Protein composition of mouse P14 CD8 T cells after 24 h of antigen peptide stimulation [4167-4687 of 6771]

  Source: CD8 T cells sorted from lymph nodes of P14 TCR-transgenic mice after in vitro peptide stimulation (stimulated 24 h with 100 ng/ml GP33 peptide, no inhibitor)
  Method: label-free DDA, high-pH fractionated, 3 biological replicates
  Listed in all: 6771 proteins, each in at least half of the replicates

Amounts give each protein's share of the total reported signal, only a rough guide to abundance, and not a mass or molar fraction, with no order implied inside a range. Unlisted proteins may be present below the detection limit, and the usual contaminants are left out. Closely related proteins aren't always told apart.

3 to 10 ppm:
Aasdhppt; Abcc4; Abhd11; Abraxas1; Acad8; Acbd6; Acot8; Acox3; Acsf3; Adam17; Adat1; Ado; Agfg2; Agpat4; Agpat5; Ak6; Akap10; Akap8l; Alg11; Alg9; Alkbh8; Amfr; Anapc2; Ankmy2; Ankrd11; Ankrd27; Anks1a.
Ankzf1; Ap2s1; Arap2; Arid5a; Arl6ip1; Arl6ip4; Arl8a; Arnt; Asb6; Atf3; Atp13a3; Atp2c1; Atxn1; Avl9; B3GNT2; Babam2; Basp1; Bcl10; Becn1; Braf; Brd9; Cabin1; Cacul1; Camk1d; Cand2; Capn7; Cars2.
Cbx4; Ccdc127; Ccdc43; Ccdc51; Ccdc59; Ccdc6; Cchcr1; Ccnl2; Ccs; Cd28; Cd84; Cdc20; Cdc6; Cdipt; Cdk5; Cdk5rap1; Cdkn2aipnl; Cep152; Cep250; Cfap20; Cfap36; Chid1; Chmp2a; Chmp3; Chmp5; Chmp6; Chmp7.
Cib1; Ckap2; Ckap2l; Ckap4; Clp1; Cmip; Cnot6l; Cog4; Cog6; Commd3; Commd6; Commd9; Cops7b; Coq3; Coq4; Coq9; Cox15; Cox17; Cox20; Cox6c; Cpt1a; Crbn; Cry1; Cryz; Ctu1; Cutc; Cyb5r1.
Cyb5r4; Cyba; Cytip; Dars2; Dctd; Ddb2; Ddhd2; Dglucy; Dhx34; Dis3l; Dlgap4; Dmxl1; Dnajb12; Dnmt3b; Donson; Dop1b; Dot1l; Dph7; Dyrk1a; Eci2; Edrf1; Eef1akmt2; Elf2; Elmo2; Elovl1; Emc10; Emsy.
Ep300; Epn1; Epsti1; Ercc1; Ercc4; Ergic1; Eri3; Evi2b; Fadd; Fads1; Fam118b; Fam136a; Fam193a; Fam91a1; Fbxo3; Fbxo38; Fbxo6; Fchsd2; Fech; Flad1; Flcn; Flot2; Fn3krp; Fnip1; Foxp4; Fra10ac1; Furin.
Gabpb2; Gale; Galnt6; Gatd1; Gba1; Gcdh; Gcfc2; Gdap2; Gde1; Gfer; Ggact; Gid4; Gimap1; Gins3; Gipc1; Gls2; Gm2a; Gmeb2; Golga7; Golph3l; Gpat4; Gpatch1; Gpbp1; Gpsm1; Gramd4; Gstk1; Gstm1.
Gstz1; Gtf2h1; Gtf2h3; Gtf2h4; Gtpbp10; Guf1; H6pd; Haus7; Hba; Hdhd2; Helz; Hmg20a; Hpdl; Hps1; Hspa1b/Hspa1a; Htatip2; Hvcn1; Hycc1; Icam2; Ice1; Icos; Ifng; Ifrd1; Ifrd2; Ift27; Igf1r; Igf2bp3.
Ighmbp2; Igsf8; Il2rb; Ino80; Ints5; Itga6; Itprip; Jund; Kansl1; Kansl3; Kat5; Kctd5; Kdm6a; Khnyn; Kif18b; Kif1b; Kifbp; Klhdc2; Klhl6; Klhl9; Kmt2b; Krtcap2; Kyat1; Lamp2; Lamtor2; Lancl2; Lcmt1.
Ldlrap1; Letmd1; Lgals3bp; Lin9; Lrr1; Lsm11; Lta; Maip1; Map3k2; Marchf5; Mark3; Mast3; Mcfd2; Mcm8; Med18; Med19; Med20; Med7; Mettl14; Mib1; Micu1; Mif4gd; Mink1; Minpp1; Mkrn2; Mllt10; Mmtag2.
Mrm3; Mrpl12; Mrpl18; Mrpl32; Mrpl33; Mrpl42; Mrpl51; Mrps24; Mrtfb; Msh3; Mtco1; Mtf2; Mtfr1; Mtg2; Mtmr2; Mtmr9; Mtnd5; Myo10; Myo19; Naa11; Naglu; Nars2; Naxe; Nckap1; Ncoa6; Ndufaf4; Ndufaf6.
Ndufb4; Nepro; Nfil3; Ngrn; Nin; Nkapd1; Nmral1; Nr2c2; Nr3c1; Nrde2; Nsmaf; Nsmce2; Nsmce3; Ntaq1; Nudt16; Nudt2; Nudt3; Odf2; Orai1; Oxnad1; Oxr1; Paat; Paip1; Pakap; Pan2; Pank2; Paox.
Parp10; Pars2; Pdcd1; Pdcd2l; Pde2a; Pdf; Pdp1; Pdp2; Pecr; Peli1; Pfdn4; Pfdn5; Pfkm; Pi4kb; Pip5k1c; Pla2g12a; Plcb2; Plekha5; Plekhf2; Plgrkt; Pnisr; Pnpo; Polr2j; Polr3f; Pop4; Pop7; Pou2f1.
Ppp3ca; Ppt1; Praf2; Prag1; Prdm2; Prepl; Prmt9; Psmc3ip; Ptar1; Ptcd1; Ptp4a2; Ptpra; Pus3; Pusl1; Pvr; Pyroxd1; UPF0488 protein C8orf33 homolog (Q3U6N9); UPF0688 protein C1orf174 homolog (Q80WR5); UPF0461 protein C5orf24 homolog (Q80X32); UPF0235 protein C15orf40 homolog (Q9CRC3); Uncharacterized protein C8orf76 homolog (Q9D2X8); Qsox2; R3hcc1l; Rab22a; Rab5b; Rabac1; Rad1.
Rad54l; Ralb; Ralgapa1; Rap2b; Rapgef1; Rassf1; Rb1; Rbbp9; Rbis; Rbks; Rbm15b; Rbm38/Rbm24; Rdh14; Recql; Retreg1; Ring1; Rint1; Ripk2; Rmc1; Rmdn1; Rmi1; Rmnd5a; Rnf25; Rnpc3; rp9; Rpain; Rpp14.
Rrp36; Rtn4ip1; Rttn; Rufy1; Rxrb; Sap30; Sbno2; Scamp2; Scpep1; Sdf2; Sec14l1; Sec24a; Selenos; Sema4c; Serf2; Sfswap; Sfxn2; Shprh; Slain2; Slc12a2; Slc27a4; Smad4; Snupn; Spast; Spice1; Spryd4; Srgn.
Ssh2; Stat2; Sufu; Supt4h1a/Supt4h1b; Tada3; Taf1a; Taf1b; Taf1c; Taf6l; Taf7; Tango6; Tarbp2; Tasor2; Tbc1d13; Tbc1d22a; Tbc1d25; Tbp/Tbpl2; Tcf12; Tdrp; Tent2; Terf2ip; Tfb2m; Tia1; Timm21; Timm29; Timmdc1; Tipin.
Tlk1; Tlk2; Tm9sf1; Tmem126a; Tmem256; Tmem259; Tmem263; Tmem70; Tmlhe; Tmx2; Tnfsf11; Tnip2; Tnip3; Tprg1l; Tprn; Traf3ip2; Traf4; Tram1; Trappc6b; Trim21; Trim34a; Trio; Trpc4ap; Trps1; Trpv2; Tsc1; Tsen2.
Tubgcp3; Tubgcp4; Tyw5; Ube2f; Ube2v2; Ubn1; Ubn2; Ubr3; Uqcrq; Usp33; Uvrag; Uxs1; Vamp7; Vma12; Vps26c; Vps72; Washc1; Wdr59; Wrap53; Wtap; Wwp2; Ythdc2; Zbtb21; Zc3h8; Zcchc10; Zfp36l2; Zfp62.
Zhx1; Zmym1; Zmym4; Zmynd11; Znf280c; Znf346; Znf609; Znf865.